glg1 Golgi apparatus protein 1 in Xenopus tropicalis

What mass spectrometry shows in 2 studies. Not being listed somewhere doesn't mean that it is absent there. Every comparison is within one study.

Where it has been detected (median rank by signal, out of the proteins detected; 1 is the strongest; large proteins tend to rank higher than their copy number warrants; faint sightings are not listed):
- embryo | rank 760 of 1900 (1 study)
- toe tip with claw | rank 1100 of 2100 (1 study)
- back skin | rank 1400 of 2100 (1 study)
- toe tip | rank 1600 of 2300 (1 study)